Proteins in sonicate fluid from human joint implants removed for non-infectious failure (1 to 304 of 2738)

When a joint replacement fails and is revised, the removed components can be sonicated in fluid to dislodge material adhering to their surfaces. This fluid is normally used to culture bacteria in suspected infection. Here it was profiled by label-free mass spectrometry in people whose knee arthroplasty failed for reasons other than infection, such as loosening or wear.

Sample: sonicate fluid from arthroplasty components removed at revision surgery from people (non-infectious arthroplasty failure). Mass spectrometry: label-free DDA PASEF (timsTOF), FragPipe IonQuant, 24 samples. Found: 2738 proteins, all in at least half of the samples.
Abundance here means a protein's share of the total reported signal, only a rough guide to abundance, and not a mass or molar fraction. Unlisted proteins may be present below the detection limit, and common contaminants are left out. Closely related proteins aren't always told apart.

ALB (Albumin): 14%; FGB (Fibrinogen beta chain): 5.4%; FGG (Fibrinogen gamma chain): 5.2%; FGA (Fibrinogen alpha chain): 4.8%; HBB (Hemoglobin subunit beta): 4.3%; FN1 (Fibronectin): 4.2%; HBA1 (Hemoglobin subunit alpha): 3.3%; C3 (Complement C3): 2.1%; VIM (Vimentin): 1.8%; ACTB (Actin, cytoplasmic 1): 1.5%; IGHG1 (Immunoglobulin heavy constant gamma 1): 1.5%; SERPINA1 (Alpha-1-antitrypsin): 1.2%; APOA1 (Apolipoprotein A-I): 1%; TF (Serotransferrin): 1%; IGKC (Immunoglobulin kappa constant): 0.91%; H4C1 (Histone H4): 0.89%; CLU (Clusterin): 0.81%.
COL6A3 (Collagen alpha-3(VI) chain): 0.81%; APOB (Apolipoprotein B-100): 0.66%; A2M (Alpha-2-macroglobulin): 0.57%; C4B (Complement C4-B): 0.57%; FLNA (Filamin-A): 0.54%; PRG4 (Proteoglycan 4): 0.54%; IGHG2 (Immunoglobulin heavy constant gamma 2): 0.54%; ANXA2 (Annexin A2): 0.51%; MYH9 (Myosin-9): 0.5%; VTN (Vitronectin): 0.46%; H2AC18 (Histone H2A type 2-A): 0.44%; IGHA1 (Immunoglobulin heavy constant alpha 1): 0.43%; GAPDH (Glyceraldehyde-3-phosphate dehydrogenase): 0.41%; GSN (Gelsolin): 0.39%; PLG (Plasminogen): 0.36%; COL1A1 (Collagen alpha-1(I) chain): 0.36%; CP (Ceruloplasmin): 0.35%.
LMNA (Prelamin-A/C): 0.33%; PLEC (Plectin): 0.32%; IGHM (Immunoglobulin heavy constant mu): 0.32%; PKM (Pyruvate kinase PKM): 0.32%; AHNAK (Neuroblast differentiation-associated protein AHNAK): 0.31%; ITIH2 (Inter-alpha-trypsin inhibitor heavy chain H2): 0.3%; TUBB (Tubulin beta chain): 0.3%; H2BC1 (Histone H2B type 1-A): 0.3%; COL1A2 (Collagen alpha-2(I) chain): 0.29%; IGLL5 (Immunoglobulin lambda-like polypeptide 5): 0.29%; APOE (Apolipoprotein E): 0.29%; SLC4A1 (Band 3 anion transport protein): 0.29%; IGLC3 (Immunoglobulin lambda constant 3): 0.27%; FTL (Ferritin light chain): 0.27%; LUM (Lumican): 0.26%; F2 (Prothrombin): 0.26%; APOA4 (Apolipoprotein A-IV): 0.26%.
SPTA1 (Spectrin alpha chain, erythrocytic 1): 0.25%; SPTB (Spectrin beta chain, erythrocytic): 0.25%; CTSD (Cathepsin D): 0.25%; CA1 (Carbonic anhydrase 1): 0.25%; H3C1 (Histone H3.1): 0.25%; HP (Haptoglobin): 0.25%; TNC (Tenascin): 0.24%; COL6A1 (Collagen alpha-1(VI) chain): 0.24%; C9 (Complement component C9): 0.23%; MSN (Moesin): 0.23%; ITIH4 (Inter-alpha-trypsin inhibitor heavy chain H4): 0.23%; SERPINC1 (Antithrombin-III): 0.22%; TUBA4A (Tubulin alpha-4A chain): 0.22%; TGFBI (Transforming growth factor-beta-induced protein ig-h3): 0.22%; PRDX2 (Peroxiredoxin-2): 0.21%; ENO1 (Alpha-enolase): 0.21%; C5 (Complement C5): 0.21%.
CFH (Complement factor H): 0.2%; SERPINA3 (Alpha-1-antichymotrypsin): 0.2%; P4HB (Protein disulfide-isomerase): 0.2%; HPX (Hemopexin): 0.2%; POSTN (Periostin): 0.19%; HSPA5 (Endoplasmic reticulum chaperone BiP): 0.19%; TLN1 (Talin-1): 0.19%; H2BC18 (Histone H2B type 2-F): 0.18%; EEF1A1 (Elongation factor 1-alpha 1): 0.18%; ANXA1 (Annexin A1): 0.18%; HBD (Hemoglobin subunit delta): 0.18%; HSP90AB1 (Heat shock protein HSP 90-beta): 0.18%; PGK1 (Phosphoglycerate kinase 1): 0.17%; AHSG (Alpha-2-HS-glycoprotein): 0.17%; TTR (Transthyretin): 0.17%; HSPG2 (Basement membrane-specific heparan sulfate proteoglycan core protein): 0.16%; FTH1 (Ferritin heavy chain): 0.16%.
ANXA5 (Annexin A5): 0.16%; LCP1 (Plastin-2): 0.16%; ATP5F1B (ATP synthase F(1) complex subunit beta, mitochondrial): 0.16%; GC (Vitamin D-binding protein): 0.16%; ANK1 (Ankyrin-1): 0.16%; HSP90B1 (Endoplasmin): 0.16%; HSPA8 (Heat shock cognate 71 kDa protein): 0.15%; COL6A2 (Collagen alpha-2(VI) chain): 0.15%; PFN1 (Profilin-1): 0.14%; TPM4 (Tropomyosin alpha-4 chain): 0.14%; CLTC (Clathrin heavy chain 1): 0.14%; CFB (Complement factor B): 0.14%; PDIA3 (Protein disulfide-isomerase A3): 0.14%; ALDOA (Fructose-bisphosphate aldolase A): 0.13%; IQGAP1 (Ras GTPase-activating-like protein IQGAP1): 0.13%; C4BPA (C4b-binding protein alpha chain): 0.13%; DEFA1 (Neutrophil defensin 1): 0.13%, found in 23 of 24.
ITIH1 (Inter-alpha-trypsin inhibitor heavy chain H1): 0.12%; PRSS1 (Serine protease 1): 0.12%; CALR (Calreticulin): 0.12%; EEF2 (Elongation factor 2): 0.12%; H1-2 (Histone H1.2): 0.12%; KNG1 (Kininogen-1): 0.12%; ACTA1 (Actin, alpha skeletal muscle): 0.12%; COL12A1 (Collagen alpha-1(XII) chain): 0.12%; S100A9 (Protein S100-A9): 0.11%; SERPING1 (Plasma protease C1 inhibitor): 0.11%; PPIA (Peptidyl-prolyl cis-trans isomerase A): 0.11%; ATP5F1A (ATP synthase F(1) complex subunit alpha, mitochondrial): 0.11%; ACTN1 (Alpha-actinin-1): 0.11%; CAT (Catalase): 0.11%; ORM1 (Alpha-1-acid glycoprotein 1): 0.11%; YWHAZ (14-3-3 protein zeta/delta): 0.1%; ANXA6 (Annexin A6): 0.1%.
APOH (Beta-2-glycoprotein 1): 0.1%; PRELP (Prolargin): 0.1%; IGHG4 (Immunoglobulin heavy constant gamma 4): 0.1%; HTRA1 (Serine protease HTRA1): 0.098%; SERPINF1 (Pigment epithelium-derived factor): 0.098%; LDHA (L-lactate dehydrogenase A chain): 0.098%; TPI1 (Triosephosphate isomerase): 0.097%; CTSB (Cathepsin B): 0.095%; PRDX1 (Peroxiredoxin-1): 0.094%; C8B (Complement component C8 beta chain): 0.093%; CAPG (Macrophage-capping protein): 0.089%; C1QB (Complement C1q subcomponent subunit B): 0.089%; LGALS1 (Galectin-1): 0.088%; SERPIND1 (Heparin cofactor 2): 0.087%; FBLN1 (Fibulin-1): 0.087%; C7 (Complement component C7): 0.086%; CFL1 (Cofilin-1): 0.085%.
APCS (Serum amyloid P-component): 0.083%; PPIB (Peptidyl-prolyl cis-trans isomerase B): 0.083%; HSP90AA1 (Heat shock protein HSP 90-alpha): 0.082%; C1R (Complement C1r subcomponent): 0.081%; HRG (Histidine-rich glycoprotein): 0.08%; HSPA1A (Heat shock 70 kDa protein 1A): 0.079%; COMP (Cartilage oligomeric matrix protein): 0.078%; IGHG3 (Immunoglobulin heavy constant gamma 3): 0.078%; C6 (Complement component C6): 0.075%; C1QC (Complement C1q subcomponent subunit C): 0.075%; TKT (Transketolase): 0.074%; MPO (Myeloperoxidase): 0.073%; BLVRB (Flavin reductase (NADPH)): 0.073%; GANAB (Neutral alpha-glucosidase AB): 0.072%; DCN (Decorin): 0.072%; ITGB2 (Integrin beta-2): 0.071%; C1S (Complement C1s subcomponent): 0.071%.
C8A (Complement component C8 alpha chain): 0.069%; BGN (Biglycan): 0.069%; SERPINF2 (Alpha-2-antiplasmin): 0.069%; HSPD1 (60 kDa heat shock protein, mitochondrial): 0.068%; TUBA1B (Tubulin alpha-1B chain): 0.068%; F13A1 (Coagulation factor XIII A chain): 0.068%; A1BG (Alpha-1B-glycoprotein): 0.066%; HSPB1 (Heat shock protein beta-1): 0.064%; DPYSL2 (Dihydropyrimidinase-related protein 2): 0.063%; VCP (Transitional endoplasmic reticulum ATPase): 0.063%; S100A4 (Protein S100-A4): 0.062%; LBP (Lipopolysaccharide-binding protein): 0.062%; GPI (Glucose-6-phosphate isomerase): 0.062%; HADHA (Trifunctional enzyme subunit alpha, mitochondrial): 0.061%; COL14A1 (Collagen alpha-1(XIV) chain): 0.059%; WDR1 (WD repeat-containing protein 1): 0.059%; RPS27A (Ubiquitin-ribosomal protein eS31 fusion protein): 0.058%.
SLC25A5 (ADP/ATP translocase 2): 0.058%; GDI2 (Rab GDP dissociation inhibitor beta): 0.057%; C1QA (Complement C1q subcomponent subunit A): 0.057%; PGAM1 (Phosphoglycerate mutase 1): 0.057%; DYNC1H1 (Cytoplasmic dynein 1 heavy chain 1): 0.057%; CAP1 (Adenylyl cyclase-associated protein 1): 0.056%; EPB42 (Protein 4.2): 0.056%; UBA1 (Ubiquitin-like modifier-activating enzyme 1): 0.056%; FBN1 (Fibrillin-1): 0.055%; ACO2 (Aconitate hydratase, mitochondrial): 0.054%, found in 23 of 24; VDAC1 (Non-selective voltage-gated ion channel VDAC1): 0.054%; PGD (6-phosphogluconate dehydrogenase, decarboxylating): 0.054%; ATP6V1A (V-type proton ATPase catalytic subunit A): 0.053%; FLNB (Filamin-B): 0.053%; FERMT3 (Fermitin family homolog 3): 0.052%; EIF4A1 (Eukaryotic initiation factor 4A-I): 0.052%; CANX (Calnexin): 0.052%.
C8G (Complement component C8 gamma chain): 0.052%; MACROH2A1 (Core histone macro-H2A.1): 0.051%; PDIA4 (Protein disulfide-isomerase A4): 0.051%; HSD17B4 (Peroxisomal multifunctional enzyme type 2): 0.05%; RPN1 (Dolichyl-diphosphooligosaccharide--protein glycosyltransferase subunit 1): 0.05%; HSPA9 (Stress-70 protein, mitochondrial): 0.05%; PCOLCE (Procollagen C-endopeptidase enhancer 1): 0.05%; LTF (Lactotransferrin): 0.049%; LYZ (Lysozyme C): 0.048%; CLIC1 (Chloride intracellular channel protein 1): 0.048%; CSTB (Cystatin-B): 0.048%; CA2 (Carbonic anhydrase 2): 0.048%; OGN (Mimecan): 0.046%; GLUD1 (Glutamate dehydrogenase 1, mitochondrial): 0.046%, found in 23 of 24; HMGB1 (High mobility group protein B1): 0.046%; ANXA4 (Annexin A4): 0.046%; IDH2 (Isocitrate dehydrogenase [NADP], mitochondrial): 0.046%.
RPS4X (Small ribosomal subunit protein eS4, X isoform): 0.045%; H1-5 (Histone H1.5): 0.045%; GNAI2 (Guanine nucleotide-binding protein G(i) subunit alpha-2): 0.045%; MVP (Major vault protein): 0.044%; NCL (Nucleolin): 0.044%; S100A8 (Protein S100-A8): 0.044%; HNRNPU (Heterogeneous nuclear ribonucleoprotein U): 0.044%; ORM2 (Alpha-1-acid glycoprotein 2): 0.044%; SAMHD1 (Deoxynucleoside triphosphate triphosphohydrolase SAMHD1): 0.043%; CYB5R3 (NADH-cytochrome b5 reductase 3): 0.043%; STOM (Stomatin): 0.043%; EPB41 (Protein 4.1): 0.043%; HNRNPA1 (Heterogeneous nuclear ribonucleoprotein A1): 0.042%; PROS1 (Vitamin K-dependent protein S): 0.042%; S100A10 (Protein S100-A10): 0.042%; SQOR (Sulfide:quinone oxidoreductase, mitochondrial): 0.042%, found in 23 of 24; AMBP (Protein AMBP): 0.042%.
HNRNPA2B1 (Heterogeneous nuclear ribonucleoproteins A2/B1): 0.042%; AZGP1 (Zinc-alpha-2-glycoprotein): 0.042%; PLTP (Phospholipid transfer protein): 0.042%; GSTP1 (Glutathione S-transferase P): 0.042%; CRTAC1 (Cartilage acidic protein 1): 0.041%; PON1 (Serum paraoxonase/arylesterase 1): 0.041%; VCL (Vinculin): 0.041%; YWHAB (14-3-3 protein beta/alpha): 0.041%; ACTN4 (Alpha-actinin-4): 0.041%; SOD2 (Superoxide dismutase [Mn], mitochondrial): 0.041%; ANPEP (Aminopeptidase N): 0.04%; BCAP31 (B-cell receptor-associated protein 31): 0.04%; PRDX6 (Peroxiredoxin-6): 0.04%; LTA4H (Leukotriene A-4 hydrolase): 0.04%; HADHB (Trifunctional enzyme subunit beta, mitochondrial): 0.04%; ACTR3 (Actin-related protein 3): 0.039%; MYL6 (Myosin light polypeptide 6): 0.039%.
MYOF (Myoferlin): 0.039%, found in 23 of 24; EEF1G (Elongation factor 1-gamma): 0.039%; NME2 (Nucleoside diphosphate kinase B): 0.039%; MDH2 (Malate dehydrogenase, mitochondrial): 0.038%; GSTO1 (Glutathione S-transferase omega-1): 0.038%; SERPINA4 (Kallistatin): 0.038%; ARPC1B (Actin-related protein 2/3 complex subunit 1B): 0.037%; ASPN (Asporin): 0.037%; TAGLN2 (Transgelin-2): 0.037%; CPB2 (Carboxypeptidase B2): 0.037%; EFEMP1 (EGF-containing fibulin-like extracellular matrix protein 1): 0.036%; ATP6V1B2 (V-type proton ATPase subunit B, brain isoform): 0.036%; AFM (Afamin): 0.036%; TPM3 (Tropomyosin alpha-3 chain): 0.036%; TALDO1 (Transaldolase): 0.036%; PDIA6 (Protein disulfide-isomerase A6): 0.035%; C2 (Complement C2): 0.035%.
HSPE1 (10 kDa heat shock protein, mitochondrial): 0.035%; FBP1 (Fructose-1,6-bisphosphatase 1): 0.035%; CD14 (Monocyte differentiation antigen CD14): 0.035%; LDHB (L-lactate dehydrogenase B chain): 0.035%; AGT (Angiotensinogen): 0.035%; PGLYRP2 (N-acetylmuramoyl-L-alanine amidase): 0.035%; RPS18 (Small ribosomal subunit protein uS13): 0.034%; NPM1 (Nucleophosmin): 0.034%; RNH1 (Ribonuclease inhibitor): 0.034%; HNRNPK (Heterogeneous nuclear ribonucleoprotein K): 0.034%; ALDH2 (Aldehyde dehydrogenase, mitochondrial): 0.034%; SLC2A1 (Solute carrier family 2, facilitated glucose transporter member 1): 0.034%; SERPINH1 (Serpin H1): 0.034%; RRBP1 (Ribosome-binding protein 1): 0.034%; ARPC2 (Actin-related protein 2/3 complex subunit 2): 0.034%; IDH1 (Isocitrate dehydrogenase [NADP] cytoplasmic): 0.034%; RPS9 (Small ribosomal subunit protein uS4): 0.033%.
SLC25A3 (Solute carrier family 25 member 3): 0.033%; HK1 (Hexokinase-1): 0.033%, found in 23 of 24; TGM2 (Protein-glutamine gamma-glutamyltransferase 2): 0.033%; VAT1 (Synaptic vesicle membrane protein VAT-1 homolog): 0.033%; ARHGDIA (Rho GDP-dissociation inhibitor 1): 0.033%; TPP1 (Tripeptidyl-peptidase 1): 0.032%; CORO1A (Coronin-1A): 0.032%; IGKV3-20 (Immunoglobulin kappa variable 3-20): 0.032%; KLKB1 (Plasma kallikrein): 0.032%; YWHAE (14-3-3 protein epsilon): 0.032%; ITGAM (Integrin alpha-M): 0.032%, found in 23 of 24; CTSG (Cathepsin G): 0.032%; TNXB (Tenascin-X): 0.031%; S100A11 (Protein S100-A11): 0.031%; RPS3 (Small ribosomal subunit protein uS3): 0.031%; CORO1C (Coronin-1C): 0.031%; FABP4 (Fatty acid-binding protein, adipocyte): 0.031%, found in 23 of 24.
HNRNPA3 (Heterogeneous nuclear ribonucleoprotein A3): 0.031%; HNRNPM (Heterogeneous nuclear ribonucleoprotein M): 0.031%, found in 23 of 24; XRCC6 (X-ray repair cross-complementing protein 6): 0.031%; TFRC (Transferrin receptor protein 1): 0.03%; EHD2 (EH domain-containing protein 2): 0.03%; SPP1 (Osteopontin): 0.03%; RAN (GTP-binding nuclear protein Ran): 0.03%; SND1 (Staphylococcal nuclease domain-containing protein 1): 0.03%; APOA2 (Apolipoprotein A-II): 0.03%; EPHX1 (Epoxide hydrolase 1): 0.03%, found in 23 of 24; ATP1A1 (Sodium/potassium-transporting ATPase subunit alpha-1): 0.03%; LGALS3 (Galectin-3): 0.03%; G6PD (Glucose-6-phosphate 1-dehydrogenase): 0.03%; ARF1 (ADP-ribosylation factor 1): 0.03%; MMP9 (Matrix metalloproteinase-9): 0.029%.

Albumin, the three fibrinogen chains, complement C3, apolipoproteins and immunoglobulins lead the list, so the fluid largely reflects plasma and clotted blood on the implant. Hemoglobin and the red-cell membrane protein band 3 (SLC4A1) point to blood contact. Proteoglycan 4 (lubricin), collagens VI and I and lumican reflect joint lining and connective tissue.